== 60SP0 (Large ribosomal subunit protein uL10), Oryza sativa [P41095] ==

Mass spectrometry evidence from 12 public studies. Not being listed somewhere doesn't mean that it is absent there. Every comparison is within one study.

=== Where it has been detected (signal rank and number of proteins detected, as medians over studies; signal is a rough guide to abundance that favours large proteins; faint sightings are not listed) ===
* shoot (Oryza sativa with Rhizoctonia solani)  #110 of 4300 (1 study)
* shoot  #120 of 4300 (1 study)
* seedling  #140 of 4200 (1 study)
* leaf  #350 of 6200 (7 studies, 120 to 4400)
* leaf (Oryza sativa with Schizotetranychus oryzae)  #160 of 510 (1 study)
* seed  #740 of 6000 (1 study)
* leaf (Oryza sativa with Magnaporthe oryzae)  #470 of 2300 (1 study)
* anther  #680 of 1700 (1 study)
* cultured cells  #800 of 1900 (1 study)

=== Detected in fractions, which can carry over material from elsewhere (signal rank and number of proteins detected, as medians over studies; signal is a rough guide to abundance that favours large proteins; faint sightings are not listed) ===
* shoot, extracellular vesicles  #100 of 3900 (1 study)
* shoot, extracellular vesicles (Oryza sativa with Rhizoctonia solani)  #120 of 3300 (1 study)
* mature grain, starch granules  #130 of 1200 (1 study)

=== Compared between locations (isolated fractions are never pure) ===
* seed vs leaf, in Oryza sativa: 2.9-fold higher (n=3)